**Tspan32, Tetraspanin-32, Mus musculus**

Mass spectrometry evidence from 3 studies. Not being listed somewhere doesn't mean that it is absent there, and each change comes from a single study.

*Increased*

• splenic follicular B cells from mice, sorted and activated in culture with anti-IgM and IL-4 for 24 h; Myc knockout vs control: 2.2x (n=3)

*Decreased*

• membrane fraction of bone marrow cells from INR leukemic mice co-cultured with bone marrow endothelial cells; Compound 27 Elovl1 inhibitor (7 days) vs vehicle: 2.7x (n=3)
• Lin-negative leukemia stem cells sorted from spleens of leukemic mice; Slc6a6 (TauT) knockout vs wild type: 1.7x (n=5)